Homo sapiens WDR7, WD repeat-containing protein 7 [Q9Y4E6] (entries 1 to 178 of 356)

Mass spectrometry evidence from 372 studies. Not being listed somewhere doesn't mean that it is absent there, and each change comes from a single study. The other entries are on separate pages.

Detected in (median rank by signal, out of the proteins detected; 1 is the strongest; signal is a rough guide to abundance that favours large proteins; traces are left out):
  CA1 region of hippocampus: rank 490 of 5300 (1 study)
  entorhinal cortex: rank 470 of 4800 (1 study)
  perirhinal cortex: rank 630 of 4900 (1 study)
  prefrontal cortex: rank 640 of 5000 (2 studies, 370 to 920)
  iPSC-derived cortical neurons: rank 700 of 4600 (1 study)
  temporal cortex: rank 740 of 4800 (2 studies, 700 to 790)
  D283 Med cells: rank 1100 of 9600 (1 study)
  cerebral cortex: rank 840 of 5500 (5 studies, 220 to 1400)
  hippocampus: rank 740 of 4100 (4 studies, 540 to 1200)
  temporal lobe: rank 840 of 3800 (1 study)
  cerebellum: rank 890 of 3700 (5 studies, 410 to 1400)
  parietal cortex: rank 910 of 3700 (1 study)
  substantia nigra: rank 1200 of 5000 (2 studies, 930 to 1400)
  Purkinje cells: rank 1000 of 3400 (1 study)
  frontal cortex: rank 1100 of 3700 (5 studies, 260 to 2400)
  iPSC-derived retinal pigment epithelium: rank 1600 of 7600 (1 study)
  sperm: rank 1300 of 5000 (3 studies, 860 to 3500)
  meninges: rank 920 of 2400 (1 study)
  premotor cortex: rank 1100 of 3700 (1 study)
  white matter: rank 1400 of 5200 (2 studies, 480 to 2200)
  cultured breast cell line: rank 1600 of 6900 (1 study)
  colorectal cancer organoid cells: rank 1100 of 3000 (1 study)
  motor cortex: rank 1100 of 3000 (1 study)
  brain: rank 1400 of 4700 (5 studies, 950 to 1800)
  dorsolateral prefrontal cortex: rank 1100 of 2800 (1 study)
  prostate cancer organoids: rank 1800 of 7100 (1 study)
  glioblastoma tumor: rank 1200 of 3100 (1 study)
  hippocampal graft (Homo sapiens with Mus musculus): rank 1900 of 7600 (1 study)
  cortical organoids: rank 1600 of 4900 (3 studies, 1400 to 1700)
  amygdala: rank 950 of 1700 (1 study)
  renal proximal tubular epithelial cells (Homo sapiens with BK polyomavirus): rank 2000 of 7500 (1 study)
  induced neurons: rank 1900 of 6400 (5 studies, 1000 to 2300)
  olfactory bulb: rank 1300 of 3000 (2 studies, 1200 to 1400)
  medulloblastoma tumor: rank 2200 of 8300 (1 study)
  brainstem: rank 1500 of 4000 (1 study)
  skeletal muscle fibers: rank 1400 of 3200 (1 study)
  naive T cells: rank 1800 of 5400 (1 study)
  CD4+ CAR-T cells: rank 1800 of 5100 (1 study)
  NCI-H929 cells: rank 2300 of 8500 (1 study)
  dentate gyrus: rank 1800 of 4900 (1 study)
  renal proximal tubular epithelial cells: rank 2200 of 7500 (1 study)
  occipital cortex: rank 1600 of 3800 (1 study)
  pancreatic islets: rank 2200 of 6900 (1 study)
  middle temporal gyrus: rank 1500 of 3200 (1 study)
  TT cells: rank 2500 of 8100 (1 study)
  K029A cells: rank 2200 of 6600 (1 study)
  MRC-5 cells: rank 2100 of 5900 (1 study)
  sensorimotor cortex: rank 1600 of 3200 (1 study)
  organotypic epidermis: rank 2400 of 6700 (1 study)
  MRC-5 cells (Homo sapiens with Simian adenovirus Y25 with Severe acute respiratory syndrome coronavirus 2): rank 2200 of 5900 (1 study)
  macrophages: rank 1800 of 3900 (1 study)
  medulloblastoma: rank 2700 of 7700 (2 studies, 2100 to 3200)
  mesangial cells: rank 2500 of 6800 (1 study)
  1321N1 cells: rank 3200 of 11000 (1 study)
  fibroblasts (Homo sapiens with Murine respirovirus): rank 2700 of 7300 (1 study)
  urothelial cells (Homo sapiens with BK polyomavirus): rank 2700 of 7500 (1 study)
  iPSC-derived dopaminergic neurons: rank 2900 of 8800 (1 study)
  monocyte-derived macrophages: rank 2400 of 5700 (5 studies, 1400 to 3600)
  VCaP cells: rank 2700 of 7100 (1 study)
  kidney tubular epithelial cells: rank 3100 of 9200 (1 study)
  iPSC-derived neural cells: rank 2900 of 8300 (1 study)
  embryoid bodies: rank 3200 of 9500 (1 study)
  iPSC-derived neurons: rank 2700 of 6900 (5 studies, 1300 to 3800)
  urothelial cells: rank 2800 of 7500 (1 study)
  pleura: rank 2500 of 5500 (1 study)
  melanoma: rank 2900 of 7400 (2 studies, 1800 to 3900)
  AML blasts: rank 2600 of 5800 (2 studies)
  AML cells: rank 2600 of 5800 (4 studies, 870 to 3400)
  differentiated neurons: rank 1900 of 3200 (1 study)
  craniopharyngioma: rank 2500 of 5300 (1 study)
  anterior lens capsule: rank 2600 of 5500 (1 study)
  HL-60 cells: rank 2500 of 5400 (3 studies, 2500 to 3100)
  lung: rank 3500 of 9800 (2 studies)
  paraganglioma: rank 2100 of 3500 (1 study)
  midbrain organoids: rank 2800 of 6300 (1 study)
  synovial membrane: rank 3000 of 7000 (1 study)
  A2780 cells: rank 3100 of 7600 (2 studies, 1300 to 4900)
  iPSC-derived neuronal cells: rank 3100 of 7600 (1 study)
  fibroblasts: rank 2500 of 4700 (3 studies, 2400 to 2600)
  Flp-In 293 cells: rank 3200 of 7700 (1 study)
  U937 cells: rank 3000 of 6800 (2 studies, 2400 to 3600)
  UPMD2 cells: rank 2100 of 3200 (1 study)
  diffuse intrinsic pontine glioma cells: rank 2300 of 3800 (1 study)
  pheochromocytoma cells: rank 2300 of 3600 (1 study)
  peripheral blood AML blasts: rank 2800 of 5500 (1 study)
  MM.1S cells: rank 3300 of 7600 (2 studies, 3000 to 3600)
  MDA-MB-468 cells: rank 3500 of 8200 (2 studies, 3200 to 3800)
  mature monocyte-derived dendritic cells (Homo sapiens with human herpesvirus 2): rank 2400 of 3800 (1 study)
  skin fibroblasts: rank 3300 of 7300 (2 studies, 3000 to 3600)
  Merkel cell carcinoma xenograft tumor (Homo sapiens with Mus musculus): rank 4000 of 11000 (1 study)
  patient-derived tumoroids: rank 3200 of 6600 (1 study)
  peripheral blood leukemia cells: rank 2900 of 5500 (1 study)
  pancreatic neuroendocrine neoplasm: rank 3300 of 7000 (1 study)
  HEK293 Flp-In cells: rank 3700 of 8400 (1 study)
  KCNR cells: rank 3800 of 8700 (1 study)
  TEX cells: rank 3300 of 6800 (1 study)
  TIG-3 cells: rank 3300 of 6700 (1 study)
  COR-L24 cells: rank 3700 of 8500 (1 study)
  Ewing sarcoma cells: rank 3500 of 7300 (1 study)
  OCI-Ly1 cells: rank 3700 of 7900 (1 study)
  glioblastoma cells: rank 3500 of 7200 (3 studies, 3100 to 4100)
  induced pluripotent stem cells: rank 3700 of 8000 (9 studies, middle half 3000 to 4200)
  Mast97 cells: rank 3900 of 8700 (1 study)
  blood neutrophils: rank 2800 of 4500 (3 studies, 1200 to 3100)
  lentoid bodies: rank 3900 of 8700 (1 study)
  microglia: rank 3600 of 7200 (1 study)
  JJN-3 cells: rank 3900 of 8400 (1 study)
  osteoblasts: rank 3500 of 7100 (1 study)
  prostate cancer cells: rank 3900 of 8400 (2 studies, 1600 to 6100)
  mesenchymal stem cells: rank 3700 of 7500 (1 study)
  MAST109 cells: rank 4000 of 8700 (1 study)
  iPSC-derived microglia: rank 3400 of 6500 (3 studies, 1800 to 3400)
  bone marrow mesenchymal stem cells: rank 3600 of 7100 (1 study)
  SH-SY5Y cells: rank 4000 of 8700 (7 studies, 3200 to 6500)
  LP-1 cells: rank 3900 of 8100 (1 study)
  MNT-1 cells: rank 3300 of 5800 (2 studies, 2000 to 4500)
  liver: rank 3600 of 7000 (2 studies, 3100 to 4100)
  SUM159PT cells: rank 3200 of 5600 (1 study)
  SCaBER cells: rank 3200 of 5400 (1 study)
  iPSC-derived macrophages: rank 3200 of 5300 (3 studies, 1800 to 3500)
  vertebra: rank 3300 of 5700 (1 study)
  hepatic stellate cells: rank 3500 of 6400 (1 study)
  peripheral blood mononuclear cells: rank 3400 of 5900 (1 study)
  NALM-6 cells: rank 4000 of 8100 (1 study)
  colon: rank 2900 of 4400 (2 studies, 1300 to 4600)
  bronchoalveolar lavage fluid: rank 3000 of 4600 (1 study)
  NCI-H660 cells: rank 4300 of 9500 (1 study)
  LX-2 cells: rank 3800 of 7300 (2 studies, 3000 to 4600)
  LNCaP cells: rank 3600 of 6600 (3 studies, 2500 to 3700)
  HCCLM3 cells: rank 3400 of 5800 (1 study)
  SEM cells: rank 4000 of 8100 (1 study)
  Ramos cells: rank 3700 of 6800 (1 study)
  OPM-2 cells: rank 4100 of 8100 (1 study)
  LS180 cells: rank 4700 of 11000 (1 study)
  foreskin fibroblasts: rank 4300 of 9000 (1 study)
  SK-BR-3 cells: rank 3400 of 5600 (1 study)
  CD34+ hematopoietic stem/progenitor cells: rank 3800 of 7000 (1 study)
  MDA-MB-231-LM2 cells: rank 3400 of 5600 (1 study)
  HCT116 cells: rank 4100 of 7800 (7 studies, 3000 to 5400)
  SK-MEL-28 cells: rank 4800 of 11000 (1 study)
  Jurkat cells: rank 4100 of 7600 (6 studies, 2100 to 5800)
  iPSC-derived endothelial cells: rank 3800 of 6700 (1 study)
  exocrine pancreas: rank 3800 of 6700 (1 study)
  MCF10A cells: rank 3800 of 6800 (6 studies, 1200 to 5200)
  OCI-AML2 cells: rank 3100 of 4400 (1 study)
  T47D cells: rank 3700 of 6200 (2 studies, 3400 to 4000)
  iPSC-derived midbrain dopaminergic neurons: rank 3800 of 6800 (2 studies, 3100 to 4600)
  retinal pigment epithelium: rank 3900 of 7100 (1 study)
  ARPE-19 cells: rank 4300 of 8300 (1 study)
  SaOS-2 cells: rank 3900 of 7000 (1 study)
  kidney: rank 3100 of 4500 (3 studies, 2300 to 3400)
  dermal microvascular endothelial cells: rank 3800 of 6500 (1 study)
  HEK293 cells: rank 4200 of 7900 (16 studies, middle half 4000 to 4900)
  pelvis: rank 3500 of 5400 (1 study)
  embryonic stem cells: rank 4300 of 8100 (4 studies, 4000 to 4800)
  Hs 578T cells: rank 3600 of 5800 (1 study)
  pelvis bone marrow: rank 3600 of 5500 (1 study)
  THP-1 macrophages (Homo sapiens with Vaccinia virus): rank 4100 of 7200 (1 study)
  Huh7 cells: rank 4900 of 10000 (2 studies, 4000 to 5700)
  cultured adipocytes: rank 3800 of 6000 (1 study)
  placenta barrier model: rank 4100 of 7000 (1 study)
  MCF-7 cells: rank 4000 of 6900 (11 studies, middle half 1800 to 4700)
  K562 cells: rank 4400 of 8100 (5 studies, 2900 to 5400)
  MDA-MB-231 cells: rank 4000 of 6700 (8 studies, middle half 2900 to 5000)
  HFFF-TERT fibroblasts: rank 4100 of 6900 (2 studies, 3500 to 4600)
  GSC456 glioblastoma stem cells: rank 4100 of 7000 (1 study)
  breast tumor: rank 4000 of 6700 (1 study)
  H460 cells: rank 4000 of 6500 (1 study)
  LNCaP AI cells: rank 4000 of 6700 (1 study)
  HEK293T cells: rank 4300 of 7600 (10 studies, middle half 3300 to 4900)
  telencephalic organoids: rank 3800 of 5900 (1 study)
  kidney tubulointerstitium: rank 4100 of 6800 (1 study)
  giant cell tumor of bone cells: rank 4200 of 7000 (1 study)
  trophectoderm-like cells: rank 4600 of 8600 (1 study)
  Panc 10.05 cells: rank 3700 of 5500 (1 study)
  THP-1 macrophages: rank 4200 of 7100 (1 study)
  HFFF-TERT fibroblasts (Homo sapiens with Vaccinia virus): rank 4100 of 6900 (2 studies, 3600 to 4700)
  liver sinusoidal endothelial cells: rank 4100 of 6800 (1 study)